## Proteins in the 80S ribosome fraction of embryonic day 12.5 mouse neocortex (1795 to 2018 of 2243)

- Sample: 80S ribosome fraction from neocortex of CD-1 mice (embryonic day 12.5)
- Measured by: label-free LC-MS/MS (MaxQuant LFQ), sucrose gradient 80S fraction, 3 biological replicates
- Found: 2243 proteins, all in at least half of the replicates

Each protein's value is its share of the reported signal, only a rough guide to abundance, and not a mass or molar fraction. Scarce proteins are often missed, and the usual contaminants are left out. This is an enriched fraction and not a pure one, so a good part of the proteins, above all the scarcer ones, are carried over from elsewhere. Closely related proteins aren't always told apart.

| symbol | protein name | amount (ppm) | seen in | usual location |
| --- | --- | --- | --- | --- |
| Cds2 | Phosphatidate cytidylyltransferase 2 | 15 | 3/3 | endoplasmic reticulum |
| Ppp4r1 | Serine/threonine-protein phosphatase 4 regulatory subunit 1 | 15 | 3/3 |  |
| Tbl1x | F-box-like/WD repeat-containing protein TBL1X | 15 | 3/3 | nucleus |
| Chmp6 | Charged multivesicular body protein 6 | 15 | 3/3 | endomembrane system and endosome membrane |
| Alg10b | Dol-P-Glc:Glc(2)Man(9)GlcNAc(2)-PP-Dol alpha-1,2-glucosyltransferase | 15 | 3/3 | endoplasmic reticulum |
| Ncapd3 | Condensin-2 complex subunit D3 | 15 | 3/3 | nucleus |
| Seh1l | Nucleoporin SEH1 | 15 | 2/3 | chromosome and centromere |
| Gtpbp10 | GTP-binding protein 10 | 15 | 3/3 | nucleus and nucleolus |
| Ift140 | Intraflagellar transport protein 140 homolog | 15 | 3/3 | cytoplasm and cytoskeleton |
| Aspscr1 | Tether containing UBX domain for GLUT4 | 15 | 2/3 | endomembrane system and endoplasmic reticulum |
| Mme | Neprilysin | 15 | 3/3 | cell membrane |
| Eif4g3 | Eukaryotic translation initiation factor 4 gamma 3 | 15 | 3/3 |  |
| Klc2 | Kinesin light chain | 15 | 2/3 |  |
| Stx8 | Syntaxin-8 | 14 | 2/3 | membrane |
| Tcaf1 | TRPM8 channel-associated factor 1 | 14 | 3/3 | cell membrane |
| Gap43 | Neuromodulin | 14 | 3/3 | cell membrane and cell projection |
| Sbf2 | Myotubularin-related protein 13 | 14 | 2/3 | cytoplasm and perinuclear region |
| Abhd12 | Lysophosphatidylserine lipase ABHD12 | 14 | 3/3 | endoplasmic reticulum and mitochondrion |
| Wdr90 | WD repeat-containing protein 90 | 14 | 3/3 | cytoplasm and cytoskeleton |
| Apoa1 | Apolipoprotein A-I | 14 | 2/3 | secreted |
| Ago2 | Protein argonaute-2 | 14 | 3/3 | cytoplasm and p-body |
| Dcp2 | m7GpppN-mRNA hydrolase | 14 | 3/3 | cytoplasm and p-body |
| Vps33a | Vacuolar protein sorting-associated protein 33A | 14 | 2/3 | cytoplasmic vesicle and late endosome membrane |
| Txndc15 | Thioredoxin domain-containing protein 15 | 14 | 3/3 | cell projection and cilium membrane |
| Atp6ap2 | Renin receptor | 14 | 3/3 | endoplasmic reticulum and lysosome |
| Apc2 | Adenomatous polyposis coli protein 2 | 14 | 3/3 | cytoplasm and cytoskeleton |
| Fam171a2 | Protein FAM171A2 | 14 | 2/3 | membrane |
| Gapvd1 | GTPase-activating protein and VPS9 domain-containing protein 1 | 14 | 2/3 | membrane and endosome |
| Cpsf6 | Cleavage and polyadenylation specificity factor subunit 6 | 14 | 2/3 | nucleus and nucleoplasm |
| Brk1 | Protein BRICK1 | 14 | 2/3 | cytoplasm and cytoskeleton |
| Xpr1 | Solute carrier family 53 member 1 | 14 | 3/3 | cell membrane |
| Med29 | Mediator of RNA polymerase II transcription subunit 29 | 14 | 2/3 | nucleus |
| Ociad1 | OCIA domain-containing protein 1 | 14 | 2/3 | endosome |
| Septin5 | Septin-5 | 14 | 3/3 | cytoplasm and cytoskeleton |
| Clasp2 | CLIP-associating protein 2 | 14 | 2/3 | cytoplasm and cytoskeleton |
| Adpgk | ADP-dependent glucokinase | 14 | 2/3 | secreted |
| Tmtc3 | Protein O-mannosyl-transferase TMTC3 | 14 | 2/3 | membrane and endoplasmic reticulum |
| Malsu1 | Mitochondrial assembly of ribosomal large subunit protein 1 | 14 | 3/3 | mitochondrion |
| Ift172 | Intraflagellar transport protein 172 homolog | 13 | 2/3 | cell projection and cilium |
| Ndel1 | Nuclear distribution protein nudE-like 1 | 13 | 3/3 | cytoplasm and cytoskeleton |
| Commd5 | COMM domain-containing protein 5 | 13 | 3/3 | nucleus and cytoplasm |
| Ube3a | Ubiquitin-protein ligase E3A | 13 | 3/3 | cytoplasm and nucleus |
| Snap25 | Synaptosomal-associated protein 25 | 13 | 2/3 | cytoplasm and perinuclear region |
| Chl1 | Neural cell adhesion molecule L1-like protein | 13 | 2/3 | cell membrane and secreted |
| Bcs1l | Mitochondrial chaperone BCS1 | 13 | 3/3 | mitochondrion |
| Mrm3 | rRNA methyltransferase 3, mitochondrial | 13 | 2/3 | mitochondrion |
| Dpm1 | Dolichol-phosphate mannosyltransferase subunit 1 | 13 | 2/3 | endoplasmic reticulum |
| Taf5 | Transcription initiation factor TFIID subunit 5 | 13 | 2/3 | nucleus |
| Srp19 | Signal recognition particle 19 kDa protein | 13 | 3/3 | cytoplasm and nucleus |
| Vps29 | Vacuolar protein sorting-associated protein 29 | 13 | 3/3 | cytoplasm and membrane |
| Elp5 | Elongator complex protein 5 | 13 | 2/3 | nucleus and cytoplasm |
| Psap | Prosaposin | 13 | 2/3 | secreted and lysosome |
| Scd1/Scd3/Scd2 | Acyl-CoA desaturase 1 | 13 | 2/3 | endoplasmic reticulum and microsome membrane |
| Fscn1 | Fascin | 13 | 3/3 | cytoplasm and cytosol |
| Ctnnd2 | Catenin delta-2 | 13 | 2/3 | nucleus and cell junction |
| Fn1 | Fibronectin | 13 | 2/3 | secreted and extracellular space |
| Nars1 | Asparagine--tRNA ligase, cytoplasmic | 13 | 3/3 | cytoplasm |
| Cog7 | Conserved oligomeric Golgi complex subunit 7 | 13 | 2/3 | Golgi |
| Sf3a2 | Splicing factor 3A subunit 2 | 13 | 3/3 | nucleus |
| Selenon | Selenoprotein N | 13 | 2/3 | endoplasmic reticulum |
| Wdr1 | WD repeat-containing protein 1 | 13 | 2/3 | cytoplasm and cytoskeleton |
| Cpt1a | Carnitine O-palmitoyltransferase 1, liver isoform | 13 | 2/3 | mitochondrion |
| Fat3 | Protocadherin Fat 3 | 13 | 3/3 | membrane |
| Osbpl5 | Oxysterol-binding protein-related protein 5 | 13 | 2/3 | endoplasmic reticulum |
| Yif1a | Protein YIF1A | 13 | 2/3 | endoplasmic reticulum and Golgi |
| Rpp38 | Ribonuclease P protein subunit p38 | 13 | 3/3 | nucleus and nucleolus |
| Shmt1 | Serine hydroxymethyltransferase, cytosolic | 13 | 3/3 | cytoplasm |
| Zfp334 | Zinc finger protein 334 | 13 | 2/3 |  |
| Pgrmc2 | Membrane-associated progesterone receptor component 2 | 13 | 2/3 | membrane and nucleus |
| Chp1 | Calcineurin B homologous protein 1 | 13 | 3/3 | nucleus and cytoplasm |
| Tssc4 | U5 small nuclear ribonucleoprotein TSSC4 | 13 | 2/3 | nucleus and cytoplasm |
| Wasf1 | Actin-binding protein WASF1 | 13 | 2/3 | cytoplasm and cytoskeleton |
| Fibp | Acidic fibroblast growth factor intracellular-binding protein | 13 | 3/3 | nucleus and endomembrane system |
| Nop53 | Ribosome biogenesis protein NOP53 | 13 | 2/3 | nucleus and nucleolus |
| Szt2 | KICSTOR complex protein SZT2 | 12 | 3/3 | lysosome and peroxisome |
| Tspan6 | Tetraspanin-6 | 12 | 2/3 | membrane |
| Nsfl1c | NSFL1 cofactor p47 | 12 | 2/3 | nucleus and Golgi |
| Cd47 | Leukocyte surface antigen CD47 | 12 | 2/3 |  |
| Ppih | Peptidyl-prolyl cis-trans isomerase | 12 | 3/3 |  |
| Gfod2 | Glucose-fructose oxidoreductase domain-containing protein 2 | 12 | 3/3 | secreted and extracellular space |
| Cd2bp2 | CD2 antigen cytoplasmic tail-binding protein 2 | 12 | 2/3 | cytoplasm and nucleus |
| Fam98b | Protein FAM98B | 12 | 3/3 | nucleus and cytoplasm |
| Sars1 | Serine--tRNA ligase, cytoplasmic | 12 | 3/3 | cytoplasm and nucleus |
| Arl6ip1 | ADP-ribosylation factor-like protein 6-interacting protein 1 | 12 | 2/3 | endomembrane system and endoplasmic reticulum |
| Gyg1 | Glycogenin-1 | 12 | 2/3 | cytoplasm and nucleus |
| Oxa1l | Mitochondrial inner membrane protein OXA1L | 12 | 3/3 | mitochondrion |
| Col18a1 | Collagen alpha-1(XVIII) chain | 12 | 2/3 | secreted and extracellular space |
| Gpr107 | Protein GPR107 | 12 | 2/3 | cell membrane and Golgi |
| Bclaf1 | Bcl-2-associated transcription factor 1 | 12 | 2/3 | cytoplasm and nucleus |
| Adsl | Adenylosuccinate lyase | 12 | 3/3 |  |
| Tma16 | Translation machinery-associated protein 16 | 12 | 2/3 | nucleus |
| Rptor | Regulatory-associated protein of mTOR | 12 | 2/3 | cytoplasm and lysosome |
| Bckdk | Branched-chain alpha-ketoacid dehydrogenase kinase | 12 | 2/3 | mitochondrion |
| Aven | Cell death regulator Aven | 12 | 3/3 | endomembrane system |
| Ezr | Ezrin | 12 | 2/3 | apical cell membrane and cell projection |
| Dnmt1 | DNA (cytosine-5)-methyltransferase 1 | 12 | 3/3 | nucleus and cytoplasm |
| Lrrc49 | Leucine-rich repeat-containing protein 49 | 12 | 2/3 | cytoplasm and cytoskeleton |
| Mpdu1 | Mannose-P-dolichol utilization defect 1 protein | 12 | 3/3 | membrane |
| Dmap1 | DNA methyltransferase 1-associated protein 1 | 12 | 3/3 | nucleus and cytoplasm |
| Spice1 | Spindle and centriole-associated protein 1 | 12 | 2/3 | cytoplasm and cytoskeleton |
| Ppp2cb | Serine/threonine-protein phosphatase 2A catalytic subunit beta isoform | 12 | 2/3 | cytoplasm and nucleus |
| Rai14 | Ankycorbin | 12 | 3/3 | cytoplasm and cytoskeleton |
| Smpd2 | Sphingomyelin phosphodiesterase 2 | 12 | 3/3 | cell membrane |
| Slc30a6 | Zinc transporter 6 | 12 | 2/3 | Golgi |
| Trappc2l | Trafficking protein particle complex subunit 2-like protein | 12 | 3/3 | cytoplasm and perinuclear region |
| Pop4 | Ribonuclease P protein subunit p29 | 12 | 3/3 | nucleus and nucleolus |
| Rbm34 | RNA-binding protein 34 | 11 | 3/3 | nucleus and nucleolus |
| Hsd17b10 | 3-hydroxyacyl-CoA dehydrogenase type-2 | 11 | 2/3 | mitochondrion |
| Zfp26 | Zinc finger protein 26 | 11 | 3/3 | nucleus |
| Mgrn1 | E3 ubiquitin-protein ligase MGRN1 | 11 | 2/3 | early endosome and cytoplasm |
| Pdcl3 | Phosducin-like protein 3 | 11 | 3/3 | cytoplasm and perinuclear region |
| Osbp | Oxysterol-binding protein 1 | 11 | 2/3 | cytoplasm and cytosol |
| Ddx39b | Spliceosome RNA helicase Ddx39b | 11 | 3/3 | nucleus and cytoplasm |
| Fcsk | L-fucose kinase | 11 | 3/3 |  |
| Fbxl20 | F-box/LRR-repeat protein 20 | 11 | 3/3 | cytoplasm |
| Cops7b | COP9 signalosome complex subunit 7b | 11 | 2/3 | cytoplasm and nucleus |
| Timm9 | Mitochondrial import inner membrane translocase subunit Tim9 | 11 | 2/3 | mitochondrion |
| Trappc8 | Trafficking protein particle complex 8 | 11 | 2/3 |  |
| Pole | DNA polymerase epsilon catalytic subunit A | 11 | 2/3 | nucleus |
| Pfkm | ATP-dependent 6-phosphofructokinase, muscle type | 11 | 2/3 | cytoplasm and cell projection |
| Gabbr1 | Gamma-aminobutyric acid type B receptor subunit 1 | 11 | 2/3 | cell membrane and postsynaptic cell membrane |
| Mat2a | S-adenosylmethionine synthase isoform type-2 | 11 | 3/3 |  |
| Galnt7 | N-acetylgalactosaminyltransferase 7 | 11 | 2/3 | Golgi |
| Lsm3 | U6 snRNA-associated Sm-like protein LSm3 | 11 | 2/3 | nucleus |
| Stom | Stomatin | 11 | 3/3 | cell membrane and cytoplasm |
| Srcin1 | SRC kinase signaling inhibitor 1 | 11 | 3/3 |  |
| Fzd3 | Frizzled-3 | 11 | 2/3 | membrane and cell membrane |
| Serpinh1 | Serpin H1 | 11 | 3/3 | endoplasmic reticulum |
| Nfia | Nuclear factor 1 A-type | 11 | 3/3 | nucleus |
| Hnrnpdl | Heterogeneous nuclear ribonucleoprotein D-like | 11 | 2/3 |  |
| Clns1a | Methylosome subunit pICln | 11 | 3/3 | cytoplasm and cytosol |
| Park7 | Parkinson disease protein 7 homolog | 11 | 2/3 | cell membrane and cytoplasm |
| Sgta | Small glutamine-rich tetratricopeptide repeat-containing protein alpha | 11 | 2/3 | cytoplasm and nucleus |
| Zfpl1 | Zinc finger protein-like 1 | 11 | 2/3 | Golgi |
| Ptx3 | Pentraxin-related protein PTX3 | 11 | 3/3 | secreted |
| Rab8b | Ras-related protein Rab-8B | 11 | 3/3 | cell membrane and cytoplasmic vesicle |
| Clip2 | CAP-Gly domain-containing linker protein 2 | 11 | 2/3 | cytoplasm and cytoskeleton |
| Aup1 | Lipid droplet-regulating VLDL assembly factor AUP1 | 11 | 2/3 | endoplasmic reticulum and lipid droplet |
| Polr3e | DNA-directed RNA polymerase III subunit RPC5 | 11 | 2/3 | nucleus |
| Ddah2 | Putative hydrolase DDAH2 | 11 | 3/3 | cytoplasm and mitochondrion |
| Wiz | Widely-interspaced zinc finger motifs | 11 | 3/3 |  |
| Med21 | Mediator of RNA polymerase II transcription subunit 21 | 10 | 2/3 | nucleus |
| Sdcbp | Syntenin-1 | 10 | 2/3 | cell junction and focal adhesion |
| Sec61a2 | Protein transport protein Sec61 subunit alpha isoform 2 | 10 | 2/3 | endoplasmic reticulum |
| Taf6l | TAF6-like RNA polymerase II p300/CBP-associated factor-associated factor 65 kDa subunit 6L | 10 | 3/3 | nucleus |
| Commd4 | COMM domain-containing protein 4 | 10 | 3/3 | cytoplasm and nucleus |
| Nisch | Nischarin | 10 | 3/3 | cell membrane and cytoplasm |
| Fbxw11 | F-box/WD repeat-containing protein 11 | 10 | 2/3 | cytoplasm and nucleus |
| Lrrc8c | Volume-regulated anion channel subunit LRRC8C | 10 | 2/3 | cell membrane and endoplasmic reticulum |
| Calr | Calreticulin | 10 | 2/3 | endoplasmic reticulum and cytoplasm |
| Polr2g | DNA-directed RNA polymerase II subunit RPB7 | 10 | 2/3 | nucleus |
| Tenm3 | Teneurin-3 | 10 | 3/3 | cell membrane and cell projection |
| Sypl1 | Synaptophysin-like protein 1 | 10 | 2/3 | cytoplasmic vesicle membrane and melanosome |
| Atp1a2 | Sodium/potassium-transporting ATPase subunit alpha-2 | 10 | 2/3 | membrane and cell membrane |
| Xpo4 | Exportin-4 | 10 | 2/3 | cytoplasm and nucleus |
| Plppr3 | Phospholipid phosphatase-related protein type 3 | 10 | 3/3 | membrane |
| Rab23 | Ras-related protein Rab-23 | 10 | 3/3 | cell membrane and cytoplasm |
| Ide | Insulin-degrading enzyme | 10 | 3/3 | cytoplasm and cytosol |
| Trim27 | Zinc finger protein RFP | 10 | 2/3 | nucleus and cytoplasm |
| Msh6 | DNA mismatch repair protein Msh6 | 10 | 3/3 | nucleus and chromosome |
| Ppp2r5d | Serine/threonine-protein phosphatase 2A 56 kDa regulatory subunit | 10 | 3/3 |  |
| Tpt1 | Translationally-controlled tumor protein | 10 | 2/3 | cytoplasm |
| Khdrbs1 | KH domain-containing, RNA-binding, signal transduction-associated protein 1 | 10 | 3/3 | nucleus and cytoplasm |
| Plppr1 | Phospholipid phosphatase-related protein type 1 | 9.9 | 2/3 | cell membrane and cell projection |
| Snrpa | U1 small nuclear ribonucleoprotein A | 9.9 | 2/3 | nucleus |
| Camk2d | Calcium/calmodulin-dependent protein kinase type II subunit delta | 9.9 | 2/3 | cell membrane and sarcolemma |
| Nectin2 | Nectin-2 | 9.9 | 2/3 | cell membrane |
| Tmed5 | Transmembrane emp24 domain-containing protein 5 | 9.9 | 3/3 | endoplasmic reticulum and Golgi |
| Cul9 | Cullin-9 | 9.9 | 3/3 | cytoplasm |
| Cip2a | Protein CIP2A | 9.9 | 2/3 | cytoplasm and chromosome |
| Aaas | Aladin | 9.8 | 2/3 | nucleus and nuclear pore complex |
| Dchs1 | Protocadherin-16 | 9.8 | 2/3 | cell membrane |
| Tfg | TFG protein | 9.8 | 2/3 |  |
| Ppt1 | Palmitoyl-protein thioesterase 1 | 9.8 | 2/3 | lysosome and secreted |
| Ufd1 | Ubiquitin recognition factor in ER-associated degradation protein 1 | 9.7 | 2/3 | nucleus and cytoplasm |
| Fh | Fumarate hydratase, mitochondrial | 9.7 | 2/3 | mitochondrion and cytoplasm |
| Atp2b2 | Plasma membrane calcium-transporting ATPase 2 | 9.7 | 2/3 | cell membrane and apical cell membrane |
| Gba1 | Lysosomal acid glucosylceramidase | 9.7 | 2/3 | lysosome |
| Gcdh | Glutaryl-CoA dehydrogenase, mitochondrial | 9.6 | 2/3 | mitochondrion |
| Znf668 | Zinc finger protein 668 | 9.6 | 2/3 | nucleus |
| Rdh11 | Retinol dehydrogenase 11 | 9.6 | 2/3 | endoplasmic reticulum |
| Rhot2 | Mitochondrial Rho GTPase 2 | 9.6 | 2/3 | mitochondrion |
| Slc30a5 | Proton-coupled zinc antiporter SLC30A5 | 9.6 | 3/3 | Golgi and cytoplasmic vesicle |
| Ndufa3 | NADH dehydrogenase [ubiquinone] 1 alpha subcomplex subunit 3 | 9.6 | 2/3 | mitochondrion |
| Gm6710 | Predicted gene 14391 | 9.5 | 2/3 |  |
| Rpp25l | Ribonuclease P protein subunit p25-like protein | 9.4 | 2/3 | nucleus |
| Commd2 | COMM domain-containing protein 2 | 9.3 | 2/3 | cytoplasm |
| Lpcat3 | Lysophospholipid acyltransferase 5 | 9.3 | 3/3 | endoplasmic reticulum |
| Bgn | Biglycan | 9.3 | 2/3 | secreted and extracellular space |
| Dis3 | Exosome complex exonuclease RRP44 | 9.3 | 3/3 | cytoplasm and nucleus |
| Slc9a6 | Sodium/hydrogen exchanger 6 | 9.2 | 2/3 | endosome membrane and recycling endosome membrane |
| Rab39b | Ras-related protein Rab-39B | 9.2 | 2/3 | cell membrane and cytoplasmic vesicle membrane |
| Supt6h | Transcription elongation factor SPT6 | 9.2 | 2/3 | nucleus |
| Gosr2 | Golgi SNAP receptor complex member 2 | 9.2 | 2/3 | Golgi and endoplasmic reticulum |
| Kgd4 | Alpha-ketoglutarate dehydrogenase component 4 | 9.2 | 2/3 | mitochondrion |
| Afg3l1 | Mitochondrial inner membrane m-AAA protease component AFG3L1 | 9.1 | 2/3 | mitochondrion |
| Lonp2 | Lon protease homolog 2, peroxisomal | 9.1 | 2/3 | peroxisome |
| Wdr6 | tRNA (34-2'-O)-methyltransferase regulator WDR6 | 9.1 | 2/3 | cytoplasm |
| Dnaaf10 | Dynein axonemal assembly factor 10 | 9.1 | 2/3 | dynein axonemal particle |
| Sec13 | Protein SEC13 homolog | 9.1 | 2/3 | cytoplasmic vesicle and copii-coated vesicle membrane |
| Foxg1 | Forkhead box protein G1 | 9.1 | 2/3 | nucleus |
| Eri1 | 3'-5' exoribonuclease 1 | 9.1 | 2/3 | cytoplasm and nucleus |
| Pgam1 | Phosphoglycerate mutase 1 | 9 | 3/3 |  |
| Akap1 | A-kinase anchor protein 1, mitochondrial | 9 | 2/3 | mitochondrion and endoplasmic reticulum |
| Exoc2 | Exocyst complex component 2 | 8.9 | 2/3 | midbody and midbody ring |
| Ddx28 | Probable ATP-dependent RNA helicase DDX28 | 8.9 | 2/3 | nucleus and mitochondrion |
| Rgma | Repulsive guidance molecule A | 8.9 | 3/3 | cell membrane |
| Stx6 | Syntaxin-6 | 8.9 | 2/3 | Golgi and recycling endosome membrane |
| Ufsp2 | Ufm1-specific protease 2 | 8.9 | 3/3 | endoplasmic reticulum and cytoplasm |
| Uggt1 | UDP-glucose:glycoprotein glucosyltransferase 1 | 8.9 | 3/3 | endoplasmic reticulum |
| Nlgn3 | Neuroligin-3 | 8.8 | 2/3 | cell membrane and synapse |
| 5730455P16Rik | Protein Njmu-R1 | 8.8 | 3/3 |  |
| Tmem165 | Putative divalent cation/proton antiporter TMEM165 | 8.7 | 2/3 | Golgi |
| Satb2 | DNA-binding protein SATB2 | 8.7 | 2/3 | nucleus |
| Pfn1 | Profilin-1 | 8.7 | 3/3 | cytoplasm and cytoskeleton |
| Ola1 | Obg-like ATPase 1 | 8.7 | 3/3 | cytoplasm and nucleus |
| Ank2 | Ankyrin 2, brain | 8.7 | 3/3 |  |
| Anapc15 | Anaphase-promoting complex subunit 15 | 8.6 | 2/3 |  |
| Map2 | Microtubule-associated protein 2 | 8.6 | 3/3 | cytoplasm and cytoskeleton |
| Ddx17 | Probable ATP-dependent RNA helicase DDX17 | 8.6 | 3/3 | nucleus and nucleolus |
| Degs1 | Sphingolipid delta(4)-desaturase DES1 | 8.5 | 3/3 | mitochondrion and endoplasmic reticulum |
| Myo1c | Unconventional myosin-Ic | 8.5 | 2/3 | cytoplasm and nucleus |
| Agk | Acylglycerol kinase, mitochondrial | 8.5 | 2/3 | mitochondrion |
| Dock3 | Dedicator of cyto-kinesis 3 | 8.5 | 3/3 |  |